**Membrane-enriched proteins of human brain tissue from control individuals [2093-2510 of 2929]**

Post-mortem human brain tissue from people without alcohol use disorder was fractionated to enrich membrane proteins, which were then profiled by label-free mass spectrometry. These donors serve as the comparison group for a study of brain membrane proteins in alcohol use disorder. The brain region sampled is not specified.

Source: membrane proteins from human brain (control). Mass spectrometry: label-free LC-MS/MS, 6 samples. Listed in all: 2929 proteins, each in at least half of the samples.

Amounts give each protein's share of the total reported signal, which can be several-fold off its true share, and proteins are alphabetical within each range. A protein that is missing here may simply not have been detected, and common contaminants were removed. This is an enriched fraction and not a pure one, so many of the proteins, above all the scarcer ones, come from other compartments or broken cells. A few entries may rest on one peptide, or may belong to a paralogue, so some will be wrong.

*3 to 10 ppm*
- ABCB7; known location: mitochondrion
- ABCB8; known location: mitochondrion
- ABHD12; known location: endoplasmic reticulum
- ABHD14B; known location: cytoplasm and nucleus
- ABI1; known location: cytoplasm and nucleus
- ABLIM1; known location: cytoplasm and cytoskeleton
- ABRAXAS2; known location: cytoplasm and nucleus
- ACACA; known location: cytoplasm and cytosol
- ACSL1; known location: mitochondrion and peroxisome
- ACTBL2; known location: cytoplasm and cytoskeleton
- ADGRL3; known location: cell membrane and postsynaptic cell membrane
- ADPGK; known location: secreted
- ADRM1; known location: cytoplasm and nucleus
- AFDN; known location: cell junction and adherens junction
- AGPAT3; known location: endoplasmic reticulum and nucleus
- AGT; known location: secreted
- AHSG; known location: secreted
- AIDA
- AIMP2; known location: cytoplasm and cytosol
- ALDH1L2; known location: mitochondrion
- ALYREF; known location: nucleus and cytoplasm
- ANKRD29
- AOC3; known location: cell membrane
- APBA1; known location: cytoplasm and perinuclear region
- APLP2; known location: cell membrane and nucleus
- ARCN1; known location: cytoplasm and Golgi
- ARFGEF2; known location: cytoplasm and membrane
- ARFGEF3; known location: cytoplasm and cytoplasmic vesicle
- ARHGDIB; known location: cytoplasm and cytosol
- ARL2; known location: mitochondrion and cytoplasm
- ARPC1B; known location: cytoplasm and cytoskeleton
- ART3; known location: cell membrane
- ASPH; known location: endoplasmic reticulum and sarcoplasmic reticulum membrane
- ATAT1; known location: cytoplasm and membrane
- ATG3; known location: cytoplasm
- ATL2; known location: endoplasmic reticulum
- ATPAF1; known location: mitochondrion
- ATRN; known location: cell membrane and secreted
- BAG5
- BAG6; known location: cytoplasm and cytosol
- BAX; known location: mitochondrion and cytoplasm
- BCAS3; known location: nucleus and cytoplasm
- BCKDK; known location: mitochondrion
- BORCS6; known location: lysosome
- BRAF; known location: nucleus and cytoplasm
- BRI3BP; known location: mitochondrion
- BROX; known location: nucleus
- BZW1
- C11orf68
- C2CD4C
- CACNB3; known location: cytoplasm
- CALCOCO1; known location: cytoplasm and nucleus
- CAMK1; known location: cytoplasm and nucleus
- CAMK4; known location: cytoplasm and nucleus
- CAMLG; known location: endoplasmic reticulum
- CAST
- CBR4; known location: mitochondrion
- CBS; known location: cytoplasm and nucleus
- CBX3; known location: nucleus
- CCDC51; known location: mitochondrion
- CDC42BPB; known location: cytoplasm and cell membrane
- CDC42SE2; known location: cytoplasm and cytoskeleton
- CDH10; known location: cell membrane
- CDIPT; known location: endoplasmic reticulum and cell membrane
- CDV3; known location: cytoplasm
- CELF2; known location: nucleus and cytoplasm
- CEP170; known location: cytoplasm and cytoskeleton
- CEP170B; known location: cytoplasm and cytoskeleton
- CERS2; known location: endoplasmic reticulum
- CHDH; known location: mitochondrion
- CHGA; known location: secreted and cytoplasmic vesicle
- CHGB; known location: secreted
- CHMP3; known location: cytoplasm and cytosol
- CHMP5; known location: cytoplasm and cytosol
- CHORDC1
- CISD2; known location: endoplasmic reticulum and mitochondrion
- CLASP1; known location: cytoplasm and cytoskeleton
- CLCC1; known location: endoplasmic reticulum
- CLCN6; known location: late endosome membrane
- CLEC2L; known location: membrane
- CLIP1; known location: cytoplasm and cytoskeleton
- CLVS1; known location: Golgi and cytoplasmic vesicle
- CLYBL; known location: mitochondrion
- CMAS; known location: nucleus
- CNK3/IPCEF1
- CNTN5; known location: cell membrane
- CNTNAP4; known location: presynaptic cell membrane
- COMMD7; known location: cytoplasmic vesicle
- COPA; known location: cytoplasm and Golgi
- COPB2; known location: cytoplasm and cytosol
- COPG1; known location: cytoplasm and Golgi
- COPS7B; known location: cytoplasm and nucleus
- COPZ1; known location: cytoplasm and Golgi
- COX20; known location: mitochondrion
- CPD; known location: cell membrane
- CPNE1; known location: nucleus and cytoplasm
- CPNE8
- CPOX; known location: mitochondrion
- CPQ; known location: endoplasmic reticulum and Golgi
- CRACDL
- CRELD1; known location: membrane
- CTNNA1; known location: cytoplasm and cytoskeleton
- CUTA
- CYB5R2
- CYBRD1; known location: cell membrane and apical cell membrane
- CZIB
- D2HGDH; known location: mitochondrion
- DDHD2; known location: cytoplasm and cytosol
- DDX3X; known location: cell membrane and nucleus
- DHRS1; known location: endoplasmic reticulum
- DIAPH1; known location: cell membrane and cell projection
- DIP2B; known location: cell projection and dendrite
- DIP2C
- DIRAS2; known location: cell membrane
- DNAJB11; known location: endoplasmic reticulum
- DNAJB4; known location: cytoplasm and cell membrane
- DNAJB6; known location: cytoplasm and perinuclear region
- DNAJC13; known location: early endosome and early endosome membrane
- DNM2; known location: cytoplasm and cytoskeleton
- DNPH1; known location: cytoplasm and nucleus
- DPP3; known location: cytoplasm and cytosol
- DPP7; known location: lysosome and cytoplasmic vesicle
- DPYS
- DRG1; known location: nucleus and cytoplasm
- DYNLL1; known location: cytoplasm and cytoskeleton
- DYNLT1; known location: Golgi and cytoplasm
- EBP; known location: endoplasmic reticulum and nucleus
- EIF2S2; known location: cytoplasm and cytosol
- EIF3B; known location: cytoplasm and stress granule
- EIF3D; known location: cytoplasm
- EIF3G; known location: cytoplasm and nucleus
- EIF3H; known location: cytoplasm
- EIF3K; known location: nucleus and cytoplasm
- EIF3M; known location: cytoplasm
- EIF4E; known location: cytoplasm and p-body
- EIPR1; known location: Golgi
- ELAVL1; known location: cytoplasm and nucleus
- ENTPD2; known location: cell membrane and endoplasmic reticulum
- EPHA5; known location: cell membrane and cell projection
- EPHB3; known location: cell membrane and cell projection
- EPS15; known location: cytoplasm and cell membrane
- ERGIC1; known location: endoplasmic reticulum and Golgi
- ESAM; known location: cell junction and adherens junction
- ETFRF1; known location: mitochondrion
- ETHE1; known location: cytoplasm and nucleus
- EWSR1; known location: nucleus and cytoplasm
- EXOC2; known location: midbody and midbody ring
- EXOC3; known location: cytoplasm and perinuclear region
- EXOC7; known location: cytoplasm and cytosol
- EXOG; known location: mitochondrion
- FAF2; known location: cytoplasm and lipid droplet
- FAM120A; known location: cytoplasm and cell membrane
- FAM171B; known location: cytoplasmic granule and membrane
- FAM210A; known location: membrane and mitochondrion
- FAM3C; known location: secreted and cytoplasmic vesicle
- FAM98B; known location: nucleus and cytoplasm
- FBXO41
- FMN2; known location: cytoplasm and cytoskeleton
- FNBP1; known location: cytoplasm and cytoskeleton
- GABARAP; known location: cytoplasmic vesicle and autophagosome membrane
- GABARAPL1; known location: cytoplasmic vesicle and autophagosome
- GABRA3; known location: postsynaptic cell membrane and cell membrane
- GABRB3; known location: postsynaptic cell membrane and cell membrane
- GAD1
- GFER; known location: mitochondrion and cytoplasm
- GFUS
- GGH; known location: secreted and extracellular space
- GK; known location: mitochondrion and nucleus
- GLRX5; known location: mitochondrion
- GLS2; known location: mitochondrion
- GMPPB; known location: cytoplasm
- GMPR2
- GNG7; known location: cell membrane
- GOLGA7B; known location: cell membrane and Golgi
- GRIA4; known location: cell membrane and postsynaptic cell membrane
- GRID1; known location: postsynaptic cell membrane
- GRIN1; known location: cell membrane and postsynaptic cell membrane
- GRM7; known location: cell membrane
- GSDME; known location: cell membrane and cytoplasm
- GSTT1; known location: cytoplasm
- GUCY1A2; known location: cytoplasm
- H4C1; known location: nucleus and chromosome
- HCN2; known location: cell membrane
- HERC2; known location: cytoplasm and cytoskeleton
- HLA-C; known location: cell membrane and endoplasmic reticulum
- HNRNPH3; known location: nucleus
- IDI1; known location: peroxisome
- IGLON5; known location: secreted
- ILVBL; known location: endoplasmic reticulum
- IPO9; known location: cytoplasm and nucleus
- ISYNA1; known location: cytoplasm
- ITGA1; known location: membrane
- ITGA2; known location: membrane
- ITGA6; known location: cell membrane
- KCNC2; known location: cell membrane and membrane
- KCNIP4; known location: cell membrane and cytoplasm
- KCNMA1; known location: cell membrane
- KCTD8; known location: presynaptic cell membrane and postsynaptic cell membrane
- KIAA1549; known location: membrane and cell projection
- KIAA1549L; known location: membrane
- KIF3A; known location: cytoplasm and cytoskeleton
- KPNA4; known location: cytoplasm and nucleus
- KYAT1; known location: cytoplasm and cytosol
- LCP1; known location: cytoplasm and cytoskeleton
- LRP1B; known location: membrane
- LRRC40
- LRRC4B; known location: membrane and presynaptic cell membrane
- LYN; known location: cell membrane and nucleus
- LYPLAL1; known location: cytoplasm and cytosol
- LZIC
- MAGI2; known location: cytoplasm and late endosome
- MAP6D1; known location: Golgi and cytoplasm
- MAPRE1; known location: cytoplasm and cytoskeleton
- MARS1; known location: cytoplasm and cytosol
- MCUR1; known location: mitochondrion
- METAP2; known location: cytoplasm
- MGRN1; known location: early endosome and cytoplasm
- MICAL3; known location: cytoplasm and cell cortex
- MINDY1
- MPDU1; known location: membrane
- MRPL32; known location: mitochondrion
- MRPL37; known location: mitochondrion
- MRPL38; known location: mitochondrion
- MRPL39; known location: mitochondrion
- MRPL49; known location: mitochondrion
- MRPS22; known location: mitochondrion
- MTDH; known location: endoplasmic reticulum and nucleus
- MTMR2; known location: cytoplasm and early endosome membrane
- MYH14
- MYO6; known location: Golgi and nucleus
- NANS
- NCK1; known location: cytoplasm and endoplasmic reticulum
- NDUFAF5; known location: mitochondrion
- NDUFAF7; known location: mitochondrion
- NLGN3; known location: cell membrane and synapse
- NME3; known location: mitochondrion and cytoplasm
- NOVA2; known location: nucleus
- NRBP2; known location: cytoplasm
- NRP2; known location: membrane and secreted
- NT5C2; known location: cytoplasm and cytosol
- NT5E; known location: cell membrane
- NUCB2; known location: Golgi and membrane
- NUDCD3
- NUDT14; known location: cytoplasm
- NUDT4; known location: cytoplasm
- OCRL; known location: cytoplasmic vesicle and phagosome membrane
- OPTN; known location: cytoplasm and perinuclear region
- OXSM; known location: mitochondrion
- P0DOX6 – Immunoglobulin mu heavy chain; known location: secreted and cell membrane
- PAIP1; known location: cytoplasm
- PAM; known location: cytoplasmic vesicle and secretory vesicle membrane
- PANX1; known location: cell membrane and endoplasmic reticulum
- PARVA; known location: cell junction and focal adhesion
- PDE12; known location: mitochondrion
- PDE1C; known location: lysosome
- PDPR; known location: mitochondrion
- PEX11B; known location: peroxisome
- PEX14; known location: peroxisome
- PFAS; known location: cytoplasm
- PGM2; known location: cytoplasm and cytosol
- PGM3
- PI4K2A; known location: Golgi and membrane raft
- PIK3C3; known location: midbody and late endosome
- PITPNC1; known location: cytoplasm
- PLCD3; known location: membrane and cytoplasm
- PLCXD3; known location: cytoplasm
- PLXNC1; known location: membrane
- PMVK; known location: cytoplasm and cytosol
- PNPLA6; known location: endoplasmic reticulum
- PNPLA8; known location: endoplasmic reticulum and mitochondrion
- PNPT1; known location: cytoplasm and mitochondrion
- PPFIA4; known location: cytoplasm and cell surface
- PPIL1; known location: nucleus
- PPM1B; known location: cytoplasm and cytosol
- PPP1CA; known location: cytoplasm and nucleus
- PPP2R5A; known location: cytoplasm and nucleus
- PPP6R2; known location: cytoplasm
- PRKAR1B; known location: cell membrane
- PRKDC; known location: nucleus and nucleolus
- PRMT5; known location: cytoplasm and nucleus
- PRMT8; known location: cell membrane
- PRPS2
- PRPSAP1
- PSMD5
- PTCD3; known location: mitochondrion
- PTK2B; known location: cytoplasm and perinuclear region
- PTPN9; known location: cytoplasm
- QARS1; known location: cytoplasm and cytosol
- QKI; known location: nucleus and cytoplasm
- RAB11FIP5; known location: cytoplasm and recycling endosome membrane
- RAB15; known location: cell membrane
- RAB31; known location: Golgi and early endosome
- RAB3GAP1; known location: cytoplasm and endoplasmic reticulum
- RABGAP1; known location: cytoplasm and cytosol
- RAC3; known location: cytoplasm and endomembrane system
- RANGAP1; known location: cytoplasm and nucleus
- RBP7; known location: cytoplasm
- RBX1; known location: cytoplasm and nucleus
- REEP1; known location: membrane and mitochondrion
- REPS1; known location: membrane and clathrin-coated pit
- REPS2; known location: cytoplasm
- RER1; known location: Golgi
- RGN; known location: cytoplasm
- RIC8A; known location: cytoplasm and cell cortex
- RIMBP2; known location: cell membrane and synapse
- RMDN3; known location: mitochondrion and cytoplasm
- RPL10; known location: cytoplasm
- RPL27A; known location: cytoplasm
- RPL34; known location: cytoplasm and cytosol
- RPS24; known location: cytoplasm and nucleus
- RPS27; known location: cytoplasm and nucleus
- RPS6; known location: cytoplasm and nucleus
- RPS6KA2; known location: nucleus and cytoplasm
- RSU1
- RTCA; known location: nucleus and nucleoplasm
- RTN4IP1; known location: mitochondrion
- S100A10
- S1PR1; known location: cell membrane and endosome
- SAR1A; known location: endoplasmic reticulum and Golgi
- SCD5; known location: endoplasmic reticulum
- SCYL1; known location: cytoplasm and cytoskeleton
- SEC61B; known location: endoplasmic reticulum
- SEL1L; known location: endoplasmic reticulum
- SELENOF; known location: endoplasmic reticulum
- SELENOI; known location: endoplasmic reticulum
- SEMA7A; known location: cell membrane
- SEPTIN10; known location: cytoplasm and cytoskeleton
- SERBP1; known location: cytoplasm and nucleus
- SERPINB1; known location: secreted and cytoplasm
- SERPINF1; known location: secreted and melanosome
- SGSM1; known location: Golgi and cytoplasmic vesicle membrane
- SH3KBP1; known location: cytoplasm and cytoskeleton
- SIAE; known location: lysosome and cytoplasm
- SIGMAR1; known location: nucleus and cytoplasmic vesicle
- SLC16A7; known location: cell membrane and basolateral cell membrane
- SLC25A10; known location: mitochondrion
- SLC6A9; known location: cell membrane
- SLC7A10; known location: cell membrane
- SLC9A7; known location: Golgi and recycling endosome membrane
- SLK; known location: cytoplasm
- SMAP2; known location: cytoplasm
- SNAP23; known location: cell membrane and synapse
- SNN; known location: mitochondrion
- SNRPB; known location: cytoplasm and cytosol
- SOD3; known location: secreted and extracellular space
- SPAG9; known location: cytoplasm and perinuclear region
- SPATA20; known location: secreted
- SRP68; known location: cytoplasm and nucleus
- SRP72; known location: cytoplasm and endoplasmic reticulum
- SRPK2; known location: cytoplasm and nucleus
- SRPRB; known location: endoplasmic reticulum
- SRSF1; known location: cytoplasm and nucleus
- SRSF3; known location: nucleus and cytoplasm
- STMN3; known location: Golgi and cell projection
- STRN; known location: cytoplasm and membrane
- STRN3; known location: cytoplasm and membrane
- STS; known location: cytoplasmic vesicle and secretory vesicle
- STX8; known location: membrane
- SUCLG2; known location: mitochondrion
- SURF1; known location: mitochondrion
- SYNCRIP; known location: cytoplasm and microsome
- SYNE1; known location: nucleus and cytoplasm
- SYNGAP1
- SYT11; known location: cytoplasmic vesicle membrane and perikaryon
- TACC1; known location: cytoplasm and nucleus
- TACO1; known location: mitochondrion
- TAOK1; known location: cytoplasm
- TBC1D10B; known location: cytoplasm and cell membrane
- TBC1D17; known location: cytoplasmic vesicle and autophagosome
- TBCC; known location: cytoplasm
- TBCE; known location: cytoplasm and cytoskeleton
- TGOLN2; known location: cell membrane and Golgi
- THEM6; known location: secreted
- THNSL1
- THOP1; known location: cytoplasm
- TIAM2; known location: cytoplasm and cell projection
- TJP1; known location: cell membrane and cell junction
- TJP2; known location: cell junction and adherens junction
- TMEM132A; known location: Golgi and endoplasmic reticulum
- TMEM94; known location: endoplasmic reticulum
- TNC; known location: secreted and extracellular space
- TNS3; known location: cell junction and focal adhesion
- TOMM40; known location: mitochondrion
- TPD52L1
- TRAPPC1; known location: Golgi and endoplasmic reticulum
- TRAPPC3; known location: Golgi and endoplasmic reticulum
- TRAPPC5; known location: Golgi and endoplasmic reticulum
- TRHDE; known location: membrane
- TRIM32; known location: cytoplasm and mitochondrion
- TRMT10C; known location: mitochondrion
- TSC1; known location: lysosome and cytoplasm
- TSC22D1; known location: cytoplasm and nucleus
- TUSC2
- UBA3
- UBA5; known location: cytoplasm and nucleus
- UBE2NL
- UBL4A; known location: cytoplasm and cytosol
- UBLCP1; known location: nucleus
- UBXN1; known location: cytoplasm
- UCHL5; known location: cytoplasm and nucleus
- UFM1; known location: nucleus and cytoplasm
- USP12; known location: nucleus and cytoplasm
- VAMP7; known location: cytoplasmic vesicle and secretory vesicle membrane
- VMP1; known location: endoplasmic reticulum and cell membrane
- VPS16; known location: late endosome membrane and lysosome
- VPS25; known location: cytoplasm and endosome membrane
- VPS33A; known location: cytoplasmic vesicle and late endosome membrane
- VPS4A; known location: late endosome membrane and midbody
- VPS4B; known location: late endosome membrane
- VTI1B; known location: early endosome membrane and late endosome membrane
- VWA5A
- WDR17
- WIPI2; known location: preautophagosomal structure membrane
- WNK1; known location: cytoplasm and nucleus
- XRCC5; known location: nucleus and nucleolus
- YIF1B; known location: endoplasmic reticulum and Golgi
- ZW10; known location: cytoplasm and endoplasmic reticulum
- ZYX; known location: cytoplasm and cytoskeleton